# KCTD20 – BTB/POZ domain-containing protein KCTD20 in Homo sapiens

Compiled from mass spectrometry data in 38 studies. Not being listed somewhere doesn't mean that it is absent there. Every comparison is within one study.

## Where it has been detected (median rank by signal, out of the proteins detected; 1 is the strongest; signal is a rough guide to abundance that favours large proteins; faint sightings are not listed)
- NT2-D1 cells	rank 1100 of 4800 (1 study)
- Huh7 cells	rank 3400 of 10000 (2 studies, 2700 to 4200)
- K562 cells	rank 3600 of 7700 (3 studies, 3000 to 5900)
- LS1034 cells	rank 3600 of 7900 (1 study)
- D283 Med cells	rank 4500 of 9600 (1 study)
- 1321N1 cells	rank 5100 of 11000 (1 study)
- HCT116 cells	rank 5200 of 11000 (1 study)
- HEK293T cells	rank 4800 of 8600 (3 studies, 4600 to 6600)
- HEK293 cells	rank 5500 of 11000 (1 study)
- IMR-90 cells	rank 5200 of 8800 (1 study)
- U2OS cells	rank 5000 of 8000 (1 study)
- MDA-MB-231 cells	rank 5700 of 9300 (2 studies, 5400 to 6000)
- MCF7 cells	rank 5400 of 8300 (1 study)
- Jurkat cells	rank 5400 of 8100 (2 studies, 4900 to 5900)
- MDA-MB-468 cells	rank 6200 of 11000 (1 study)
- lymphoma cell lines	rank 6100 of 9100 (1 study)
- SK-MEL-28 cells	rank 7100 of 11000 (1 study)

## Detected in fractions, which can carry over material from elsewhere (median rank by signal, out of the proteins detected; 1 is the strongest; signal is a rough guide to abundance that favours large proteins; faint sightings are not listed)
- KE-37 cells, centrosomes	rank 530 of 3000 (1 study)

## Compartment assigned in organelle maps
- nucleus (UniProt gives cytoplasm)	U2OS cells
- cytosol, including cytoskeleton	HCC827 cells
- cytosol	HEK293 cells

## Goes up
- MLN4924 (2 µM, 6 h) vs DMSO, in human HEK293T cells: 2.4x (n=3)
- MLN4924 (2 µM, 24 h) vs DMSO, in human HEK293T cells: 6.3x (n=3)
- MG132 vs DMSO in complete medium, in human HEK293T cells: 4.5x (n=4)
- MLN4924 vs DMSO in complete medium, in human HEK293T cells: 6.9x (n=4)
- MG132 vs DMSO in cysteine-free medium, in human HEK293T cells: 3.5x (n=4)
- MLN4924 vs DMSO in cysteine-free medium, in human HEK293T cells: 5x (n=4)
- MG132 (from 2 h after infection) vs no MG132, in vaccinia virus infection at 12 h, in human HFFF-TERT fibroblasts: 4.1x (n=3)
- CAVIN1 knockdown vs non-targeting control siRNA, in human HT-29 colorectal adenocarcinoma cells: 1.5x (n=6)
- 8 uM Bortezomib (4 h) vs untreated, proliferative cells, in human IMR90 lung fibroblasts: 1.8x (n=4)
- 8 uM Bortezomib (4 h) vs untreated, senescent cells, in human IMR90 lung fibroblasts: 1.6x (n=4)

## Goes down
- doxycycline-induced SPG7 E409Q vs uninduced (DMSO), in human HEK cells with inducible His-tagged SPG7: 1.8x (n=5)
- replicative senescent vs proliferative, in NP-40-insoluble fraction of human IMR90 lung fibroblasts: 3.6x (n=4)
- Inflachromene (5 days) vs untreated, in proliferative early-passage human IMR90 lung fibroblasts: quantified only in untreated (n=3)
- serum starvation (0.01% FBS, 1 day) vs complete medium, in proliferative early-passage human IMR90 lung fibroblasts: 1.5x (n=3)
- Ngn2-induced neurons (18 days) vs hiPSCs, in human hiPSC-derived Ngn2-induced neurons vs human hiPSCs: 6.2x (n=2)
- 5 uM brequinar (24 h) vs DMSO, in human PaTu-8988T pancreatic cancer cells: 2.8x (n=3)
- day 3 vs day 0 of neuronal induction, 2D culture, in human ReNcell neural stem cells differentiated into neurons: 1.5x (n=2)
- day 8 vs day 0 of neuronal induction, 2D culture, in human ReNcell neural stem cells differentiated into neurons: 1.4x (n=2)
- day 18 vs day 0 of neuronal induction, 2D culture, in human ReNcell neural stem cells differentiated into neurons: 1.6x (n=2)
- day 18 vs day 0 of neuronal induction, 3D culture, in human ReNcell neural stem cells differentiated into neurons: 1.4x (n=2)

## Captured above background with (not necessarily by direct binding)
- RAF1 catalytic domain-TurboID vs GFP-TurboID, both amino acid starved for 30 min, in streptavidin pull-downs of biotinylated proteins from human cells with doxycycline-inducible TurboID fusions: quantified only in CAT AA starved (n=3)
- PP1alpha pull-down vs GFP alone, in Strep-Tactin pull-downs from human HEK293 Flp-In T-REx cells stably expressing Strep-HA tagged bait proteins: quantified only in PP1alpha bait (n=3)
- PSMA4-miniTurbo pull-down vs miniTurbo-only control pull-down, both untreated, in streptavidin pull-downs of biotinylated proteins from human HEK293 (Flp-In T-REx) cells expressing PSMA4-miniTurbo vs streptavidin pull-downs of biotinylated proteins from human HEK293 (Flp-In T-REx) cells expressing miniTurbo alone: 2.5x (n=4)
- YAP1 antibody IP in parental cells vs YAP1 antibody IP in YAP1 knockout cells, in endogenous immunopurifications from human HEK293A cells: 2.1x (n=3)
- anti-PCGF6 pull-down vs rabbit IgG, DMSO-treated cells, in RIME pull-downs from human OCI-Ly7 lymphoma cells: quantified only in PCGF6 DMSO (n=4)
- RPA70 pull-down vs IgG control, in anti-RPA70 immunoprecipitates from FACS-sorted G1-phase human U-2 OS FUCCI cells vs anti-IgG control immunoprecipitates from FACS-sorted G1-phase human U-2 OS FUCCI cells: quantified only in RPA70 IP (n=4)

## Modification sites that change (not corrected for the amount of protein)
- S374 phosphorylation (Q7Z5Y7): CRP-XL (10 µg/ml, 5 min) vs resting, in washed blood platelets from healthy adult volunteers: 1.4x lower (n=5)
- S374 phosphorylation (Q7Z5Y7): 2 µM rosiglitazone vs solvent control, in differentiated human SGBS adipocytes at day 12: 9.1x higher (n=4)